## MT-CO3, Cytochrome c oxidase subunit 3 in Homo sapiens

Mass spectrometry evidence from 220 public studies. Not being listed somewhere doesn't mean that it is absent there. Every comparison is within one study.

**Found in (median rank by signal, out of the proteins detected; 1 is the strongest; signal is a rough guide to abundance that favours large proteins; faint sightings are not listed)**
amniotic fluid cells: #53 of 2700 (1 study)
2-cell embryo: #280 of 6100 (1 study)
germinal vesicle oocytes: #400 of 6000 (1 study)
right atrial appendage: #330 of 3900 (1 study)
right ventricle myocardium: #360 of 2600 (1 study)
colon: #480 of 4400 (3 studies, 67 to 3300)
skeletal muscle fibers: #410 of 2100 (6 studies, 240 to 1200)
liver spheroids: #740 of 5900 (1 study)
left ventricle myocardium: #500 of 2700 (2 studies, 250 to 750)
soleus muscle: #670 of 4700 (2 studies, 480 to 860)
OV231 cells: #850 of 7200 (1 study)
muscle-tendon tissue: #570 of 3000 (1 study)
sperm: #810 of 5000 (3 studies, 660 to 1100)
interventricular septum: #880 of 5400 (1 study)
heart: #820 of 4300 (2 studies, 820 to 830)
myocardium: #720 of 2800 (1 study)
left ventricle: #1000 of 5300 (4 studies, 240 to 1500)
microglia: #1200 of 7200 (1 study)
head and neck squamous cell carcinoma tumor: #1300 of 9200 (1 study)
skeletal muscle: #940 of 2700 (7 studies, 290 to 2600)
hepatocytes: #1300 of 4500 (5 studies, 470 to 1400)
MUTZ-3 cells: #1200 of 4200 (1 study)
cerebellum: #1200 of 3700 (2 studies, 1100 to 1300)
adrenal gland: #1600 of 6300 (1 study)
A549-ACE2 cells (Homo sapiens with Severe acute respiratory syndrome coronavirus 2): #1500 of 5700 (1 study)
kidney cortex: #1400 of 4600 (2 studies, 1100 to 1700)
iPSC-derived cardiomyocytes: #1600 of 6000 (3 studies, 590 to 5300)
iPSC-derived myoblasts: #1600 of 5700 (1 study)
thoracic aorta: #1800 of 6800 (1 study)
patient-derived tumoroids: #1800 of 6600 (1 study)
hepatocyte spheroids: #1300 of 3700 (1 study)
monocyte-derived macrophages: #1600 of 5000 (4 studies, 1100 to 3900)
A549-ACE2 cells (Homo sapiens with Severe acute respiratory syndrome-related coronavirus): #1700 of 5700 (1 study)
esophageal epithelium: #1200 of 2500 (1 study)
A549-ACE2 cells: #1800 of 5700 (1 study)
olfactory bulb: #1500 of 3300 (1 study)
colon mucosa: #1700 of 4600 (2 studies, 1300 to 2200)
occipital artery: #1700 of 4200 (1 study)
OV81.2 cells: #2300 of 7200 (1 study)
iPSC-derived cardiac cells: #2300 of 6800 (1 study)
liver: #1900 of 4800 (12 studies, middle half 1000 to 2100)
monocyte-derived dendritic cells: #1300 of 2100 (1 study)
thyroid gland: #1800 of 4000 (1 study)
glioblastoma stem cells: #1400 of 2500 (1 study)
OE33 cells: #2100 of 5500 (1 study)
kidney: #1800 of 3800 (4 studies, 880 to 2400)
liver sinusoidal endothelial cells: #2400 of 6800 (1 study)
olfactory mucosa: #1700 of 3300 (1 study)
brainstem: #1900 of 4000 (1 study)
neutrophils: #2100 of 5000 (1 study)
type 1 skeletal muscle fibers: #1300 of 1900 (1 study)
iPSC-derived neurons: #2400 of 6600 (3 studies, 2000 to 3800)
brain: #2200 of 5100 (1 study)
QH cells: #1800 of 3500 (1 study)
platelets: #1800 of 3600 (2 studies, 1200 to 2400)
cultured adipocytes: #2400 of 6000 (1 study)
mobilized peripheral blood CD34+ cells: #2800 of 8300 (1 study)
hCMEC/D3 cells: #1800 of 3200 (1 study)
RCC4 cells: #2500 of 6300 (1 study)
SW480 cells: #2700 of 7200 (2 studies, 2400 to 3000)
SD-1 cells: #2400 of 5700 (1 study)
OCI-AML3 cells: #2500 of 6000 (1 study)
SIG-M5 cells: #2500 of 5800 (1 study)
visceral adipose tissue: #1600 of 2300 (1 study)
acute myeloid leukemia cells: #2200 of 4300 (1 study)
myotubes: #2300 of 4800 (1 study)
HepAD38 cells: #2200 of 4400 (1 study)
NBL-S cells: #2100 of 3900 (1 study)
cultured cancer cells: #3100 of 8300 (1 study)
iPSC-derived astrocytes: #2800 of 6900 (2 studies, 1500 to 4000)
hepatic stellate cells: #2700 of 6400 (1 study)
heart left ventricle: #2800 of 6800 (2 studies, 1900 to 3600)
MFM223 and MDA-MB-231 cells: #2800 of 6900 (1 study)
KG-1 cells: #2700 of 6000 (1 study)
PEO1 cells: #2700 of 6300 (1 study)
PLB-985 cells: #2700 of 5900 (1 study)
ME-1 cells: #2600 of 5800 (1 study)
U-87 MG cells: #3000 of 7400 (1 study)
leukemic stem/progenitor cells: #3100 of 7800 (1 study)
HEK293 cells: #3000 of 7000 (11 studies, middle half 1900 to 4000)
Expi293F cells: #2100 of 3400 (1 study)
skeletal muscle myotubes: #2100 of 3600 (1 study)
NB4 cells: #2800 of 6000 (1 study)
THP-1 cells (Homo sapiens with Semliki Forest virus): #2500 of 4900 (1 study)
exocrine pancreas parenchyma: #2800 of 5900 (1 study)
KG-1a cells: #2800 of 6000 (1 study)
HCT116 cells: #2900 of 5900 (6 studies, 1500 to 6300)
tonsil: #2700 of 5000 (1 study)
MOLM-13 cells: #3300 of 7600 (2 studies, 1700 to 4900)
astrocytes: #2800 of 5600 (1 study)
dermal lymphatic endothelial cells: #2600 of 4600 (1 study)
MCF7 cells: #3200 of 7200 (3 studies, 2400 to 4900)
Ramos cells: #3200 of 6800 (1 study)
Kasumi-1 cells: #2900 of 5900 (1 study)
HepG2 cells: #3400 of 7800 (5 studies, 430 to 5200)
KM12 cells: #3200 of 6700 (1 study)
skin: #2800 of 5400 (1 study)
HaCaT cells: #3700 of 9000 (2 studies, 3000 to 4300)
OCI-AML2 cells: #3000 of 6100 (1 study)
MDA-MB-231 cells: #3100 of 6300 (4 studies, 2900 to 3400)
temporal artery: #2600 of 4200 (1 study)
skin fibroblasts: #2900 of 5100 (2 studies, 2400 to 3400)
MV4-11 cells: #3600 of 7700 (2 studies, 2400 to 4800)
kidney organoids: #2600 of 4200 (1 study)
colorectal cancer organoids: #3300 of 6400 (1 study)
OVCAR-3 cells: #3800 of 8700 (2 studies, 1200 to 6400)
OCI-AML5 cells: #3200 of 5900 (1 study)
ML-2 cells: #3200 of 5800 (1 study)
U-937 cells: #3200 of 5800 (1 study)
Ishikawa cells: #2700 of 3900 (1 study)
UT-7 cells: #3300 of 5900 (1 study)
SW1463 cells: #4000 of 8600 (1 study)
astrocytes (Homo sapiens with Human immunodeficiency virus 1 with Severe acute respiratory syndrome coronavirus 2): #3200 of 5600 (1 study)
HEL92.1.7 cells: #3300 of 5800 (1 study)
glioma stem cells: #3700 of 7000 (1 study)
EOL-1 cells: #3400 of 5900 (1 study)
Merkel cell carcinoma xenograft tumor (Homo sapiens with Mus musculus): #4600 of 11000 (1 study)
astrocytes (Homo sapiens with Severe acute respiratory syndrome coronavirus 2): #3400 of 5600 (1 study)
intestinal organoid monolayers: #3600 of 6300 (1 study)
RS4;11 cells: #3500 of 5800 (1 study)
ovarian tumor: #4300 of 8900 (1 study)
MIA PaCa-2 cells: #4200 of 8600 (1 study)
U2OS cells: #3800 of 6600 (3 studies, 1600 to 6300)
SKM-1 cells: #3700 of 6000 (1 study)
Huh7 cells: #4400 of 8500 (4 studies, 3200 to 7000)
Mono-Mac-6 cells: #3700 of 6000 (1 study)
LS180 cells: #5100 of 11000 (1 study)
intestinal organoid monolayers (Homo sapiens with microbial community): #3900 of 6300 (1 study)
GAMG cells: #4200 of 7400 (1 study)
memory T cells: #3700 of 5500 (1 study)
Calu-3 cells (Homo sapiens with Severe acute respiratory syndrome coronavirus 2): #3800 of 5800 (2 studies, 2200 to 5300)
PL-21 cells: #3700 of 5700 (1 study)
RKO cells: #4300 of 7400 (1 study)
A375 cells: #4100 of 6800 (2 studies, 3700 to 4600)
U251 cells: #3800 of 5400 (1 study)
MM6 cells: #3900 of 5900 (1 study)
naive T cells: #3800 of 5400 (1 study)
VCaP cells: #4100 of 6300 (2 studies, 3500 to 4600)
pericytes: #4200 of 6500 (1 study)
pancreatic cancer cells: #4200 of 6300 (1 study)
IMR-90 cells: #4700 of 7500 (1 study)
MDA-MB-468 cells: #5700 of 11000 (1 study)
liver metastasis: #4700 of 7000 (1 study)
transplanted colon organoids: #4600 of 6700 (1 study)
SH-SY5Y cells: #5100 of 8000 (2 studies, 4400 to 5900)
K562 cells: #4900 of 7300 (3 studies, 3600 to 5300)
SK-MEL-28 cells: #6200 of 11000 (1 study)
iPSC-derived macrophages: #6100 of 9100 (1 study)

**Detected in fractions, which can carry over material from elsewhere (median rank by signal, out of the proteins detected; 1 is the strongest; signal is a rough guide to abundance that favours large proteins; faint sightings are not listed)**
brain white matter, myelin: #96 of 4600 (1 study)
induced pluripotent stem cells, mitochondria-enriched membranes: #91 of 3300 (1 study)
skeletal muscle, mitochondria-enriched fraction: #150 of 1100 (1 study)
AMO-1 cells, cell surface: #290 of 3300 (1 study)
HL-60 cells, SMA-resistant membranes: #220 of 1400 (1 study)
K562 cells, SMA-resistant membranes: #200 of 710 (1 study)
IMR-5 cells, plasma membrane: #520 of 4500 (1 study)
NLF cells, plasma membrane: #530 of 4300 (1 study)
RPMI 8226 cells, cell surface: #490 of 3400 (1 study)
cerebral cortex, sarkosyl-insoluble fraction: #430 of 1800 (1 study)
liver, low-speed pellet: #610 of 3600 (1 study)
KOPN-8 cells, cell surface: #520 of 2100 (1 study)
SH-SY5Y cells, plasma membrane: #840 of 4600 (1 study)
NBL-S cells, plasma membrane: #940 of 4800 (1 study)
liver, microsomes: #890 of 3800 (1 study)
neuroblastoma xenograft, plasma membrane: #980 of 4300 (1 study)
Kelly cells, plasma membrane: #880 of 3400 (1 study)
HEK293 cells, mitochondria: #1100 of 5300 (2 studies, 450 to 1800)
NGP cells, plasma membrane: #1500 of 5500 (1 study)

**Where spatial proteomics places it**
mitochondrion: U2OS cells, NCI-H1568 cells, NCI-H1975 cells, NCI-H2009 cells, MRC-5 cells, fibroblasts, liver, HEK293 cells, SGBS adipocytes
mitochondrial membrane: HCC827 cells, NCI-H322 cells, U251 cells

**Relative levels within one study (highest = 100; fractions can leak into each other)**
HCC1419 cells 100, T47D cells 71, MCF7 cells 64, CAL-51 cells 59, down to HCC38 cells 35
BV-173 cells cell surface 100, KOPN-8 cells cell surface 97, EBV B lymphoblastoid cells cell surface 54, RS4;11 cells cell surface 54, down to BEL-1 cells cell surface 36
MOLM-13 cells 100, HL-60 cells 93, MV4-11 cells 56, THP-1 cells 53, down to MM6 cells 18
Kasumi-10 cells 100, CCRF-HSB-2 cells 97, MOLT-13 cells 94, COG-LL-402h cells 92, down to NALL-1 cells 32
NBL-S cells 100, SH-SY5Y cells 43, NLF cells 24
fractions of MDA-MB-231 cells: motile vesicles 100, blebbisomes 79, large extracellular vesicles 21

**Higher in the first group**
osteogenic induction for 14 days vs growth medium (day 0), mock control cells — human ASC/TERT1 adipose-derived mesenchymal stem cells carrying an empty vector — 7.2-fold (n=3)
adipogenic differentiation (14 days) vs undifferentiated — human bone marrow-derived mesenchymal stromal cells expanded in culture — 4.3-fold (n=5)
cortical organoids (IDMA medium) vs undifferentiated iPSCs — 10-week cortical organoids differentiated from human induced pluripotent stem cells vs human induced pluripotent stem cells (UCLiOO017-A-1 line) — 4-fold (n=3)
cortical organoids (BrainPhys medium) vs undifferentiated iPSCs — 10-week cortical organoids differentiated from human induced pluripotent stem cells vs human induced pluripotent stem cells (UCLiOO017-A-1 line) — 28-fold (n=3)
rosiglitazone vs solvent control — adipocytes differentiated in culture from stromal vascular fraction cells of human subcutaneous adipose tissue — 2.9-fold (n=7)
doxycycline-induced EWSR1-FLI1 knockdown vs untreated — human EW-1 Ewing sarcoma cells with doxycycline-inducible EWSR1-FLI1 shRNA — 1.9-fold (n=3)
AOX expression in COX6B1 knockout vs COX6B1 knockout — human HEK293 cells — 4.5-fold (n=3)
HCMV infection (72 h) vs mock, in wild-type cells — human HFF-1 foreskin fibroblasts — 1.9-fold (n=4)
venetoclax-azacitidine resistant subline vs parental — human HL-60 acute myeloid leukemia cells — 1.6-fold (n=4)
narciclasine (24 h) vs DMSO — human HMC3 microglial cells — 3.1-fold (n=3)
Torin2 (24 h) vs DMSO — human HMC3 microglial cells — 3.3-fold (n=3)
PHD2 and GSTP1 double knockout vs control — human HT29 colorectal cancer cells — 1.8-fold (n=3)
replicative senescent vs proliferative, both ATP-supplemented — NP-40-insoluble fraction of human IMR90 lung fibroblasts — 2-fold (n=4)
day 1 vs day 0 of neuronal differentiation — H9 human embryonic stem cells differentiating into induced neurons by NGN2 induction — 1.4-fold (n=2)
day 2 vs day 0 of neuronal differentiation — H9 human embryonic stem cells differentiating into induced neurons by NGN2 induction — 1.6-fold (n=2)
day 4 vs day 0 of neuronal differentiation — H9 human embryonic stem cells differentiating into induced neurons by NGN2 induction — 2-fold (n=2)
day 6 vs day 0 of neuronal differentiation — H9 human embryonic stem cells differentiating into induced neurons by NGN2 induction — 1.7-fold (n=2); this study has 3 more such comparisons
day 7 of neuronal induction vs undifferentiated iPSCs — human iPSC-derived cells carrying doxycycline-inducible NGN2, cultured feeder-free — 1.7-fold (n=3)
day 14 of neuronal induction vs undifferentiated iPSCs — human iPSC-derived cells carrying doxycycline-inducible NGN2, cultured feeder-free — 3.2-fold (n=3)
FT671 vs DMSO, undifferentiated — human SH-SY5Y neuroblastoma cells — 1.6-fold (n=3)
long-term endurance training vs untrained, in men — vastus lateralis skeletal muscle of adult men — 1.6-fold (n=9)
long-term endurance training vs untrained, in women — vastus lateralis skeletal muscle of adult women — 1.7-fold (n=8)
hypoxia vs normoxia, both at pH 7.4 — human SW1222 colorectal cancer cells — 1.9-fold (n=3)
Semliki Forest virus infection vs mock — human THP-1 cells — 3.6-fold (n=4)

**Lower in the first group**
22Rv1 prostate cancer cells vs benign RWPE-1 cells, both in MEM — human 22Rv1 prostate cancer cells vs human RWPE-1 benign prostate epithelial cells — 1.9-fold (n=3)
doxycycline-induced EWSR1-FLI1 knockdown vs untreated — human A673 Ewing sarcoma cells with doxycycline-inducible EWSR1-FLI1 shRNA — 1.7-fold (n=3)
SARS-CoV-2 infection vs mock — primary human brain astrocytes cultured from healthy cortical tissue — 1.5-fold (n=3)
colorectal cancer tumor vs adjacent normal tissue — colon tissue from colorectal cancer patients — 1.8-fold (n=45)
FLAG-UPF3A overexpression vs wild type — human HEK293 cells — quantified only in wild type (n=4)
COX6B1 knockout vs wild type — human HEK293 cells — 28-fold (n=3)
ATP5F1B knockout vs wild type — human HEK293 cells — 11-fold (n=3)
SDHA knockout vs control — human HEK293 cells — 5.1-fold (n=3)
chronic heat stress 39 °C for 4 days vs 37 °C, Hsp90α knockout — human HEK293T cells — 1.6-fold (n=3)
chronic heat stress 39 °C for 4 days vs 37 °C, Hsp90β knockout — human HEK293T cells — 1.5-fold (n=3)
Inflachromene (5 days) vs untreated — proliferative early-passage human IMR90 lung fibroblasts — 1.5-fold (n=3)
serum starvation (0.01% FBS, 1 day) vs complete medium — proliferative early-passage human IMR90 lung fibroblasts — 1.9-fold (n=3)
chromophobe renal cell carcinoma tumour vs adjacent healthy kidney tissue — adjacent non-tumour kidney tissue from patients with chromophobe renal cell carcinoma — 2.3-fold (n=10)
day 34 vs day 22 of differentiation — kidney organoids differentiated from human induced pluripotent stem cells — 1.8-fold (n=3)
hepatocellular carcinoma tumor vs adjacent non-tumor tissue — liver tissue from patients with hepatocellular carcinoma — 2.1-fold (n=124)
hepatocellular carcinoma tumor vs matched adjacent non-tumor tissue — liver tissue of hepatocellular carcinoma patients — 2.1-fold (n=8)
doxycycline-induced EWSR1-FLI1 knockdown vs untreated — human MHH-ES-1 Ewing sarcoma cells with doxycycline-inducible EWSR1-FLI1 shRNA — 2.2-fold (n=3)
PC3 prostate cancer cells vs benign RWPE-1 cells, both in MEM — human PC3 prostate cancer cells vs human RWPE-1 benign prostate epithelial cells — 1.5-fold (n=3)
doxycycline-induced EWSR1-FLI1 knockdown vs untreated — human RD-ES Ewing sarcoma cells with doxycycline-inducible EWSR1-FLI1 shRNA — 2.4-fold (n=3)
10 µM TBBPA vs DMSO (4 days) — in vitro differentiated human SGBS adipocytes — 1.7-fold (n=4)
10 µM TBBPS vs DMSO (4 days) — in vitro differentiated human SGBS adipocytes — 1.7-fold (n=4)
10 µM TCBPA vs DMSO (4 days) — in vitro differentiated human SGBS adipocytes — 1.6-fold (n=4)
differentiated vs undifferentiated, wild type — human SH-SY5Y neuroblastoma cells — 2.2-fold (n=3)
TBXT-inhibiting DARPin D4 vs control DARPin E3_5, both with IGFBP3 knockout — human UM-Chor1 chordoma cells expressing Cas9 — 2-fold (n=3)

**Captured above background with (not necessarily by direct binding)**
HA-SARS-CoV-2 NSP6 pull-down vs control pull-down — anti-HA pull-downs from human A549 cells expressing HA-tagged viral proteins — 3.8-fold (n=4)
COX4-Flag pull-down vs COA7 knockout control — anti-FLAG pull-downs from human cultured cells — quantified only in COX4-Flag bait (n=3)
ATP5A pull-down vs mitochondrial-targeted control, empty vector, DMSO — streptavidin pull-downs of mitochondrial fractions from human cultured cells expressing TurboID (BF) fusions — 2.8-fold (n=3)
x-alk-IAA probe with UV vs DMSO vehicle — neutravidin pull-downs of clicked probe-labeled proteins from human epithelial cancer cells — quantified only in x-alk-IAA UV (n=4)
x-alk-IAA probe with UV vs without UV — neutravidin pull-downs of clicked probe-labeled proteins from human epithelial cancer cells — quantified only in x-alk-IAA UV (n=4)
wild-type envelope pull-down vs control pull-down — anti-FLAG pull-downs from human HaCaT keratinocytes expressing FLAG-tagged dengue virus envelope protein — 6.4-fold (n=3)
E273T envelope pull-down vs control pull-down — anti-FLAG pull-downs from human HaCaT keratinocytes expressing FLAG-tagged dengue virus envelope protein — 7-fold (n=3)

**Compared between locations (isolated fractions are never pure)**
primary adipocytes vs stromal vascular fraction — Homo sapiens — 1.8-fold higher (n=7)
density fraction 7 (mitochondria-enriched EVs) vs fraction 4 (endo-lysosomal-enriched EVs) — extracellular vesicles isolated by density gradient from postmortem brain tissue of individuals with Alzheimer's disease — 8.1-fold higher (n=8)
density fraction 8 vs fraction 1 — extracellular vesicles isolated by density gradient from postmortem brain tissue of individuals with Alzheimer's disease — 19-fold higher (n=5)
membrane/organelle fraction vs cytosol, resting cells — Homo sapiens CD4+ T cells — 7.4-fold higher (n=3)
hepatic stellate cells vs hepatocytes — Homo sapiens — 4.7-fold lower (n=3)
liver sinusoidal endothelial cells vs hepatocytes — Homo sapiens — 6.7-fold lower (n=3)
MoVes vs small EVs — extracellular vesicles from human MDA-MB-231 breast cancer cells — quantified only in MoVes (n=3)
visceral vs subcutaneous adipose tissue — Homo sapiens — 1.6-fold higher (n=32)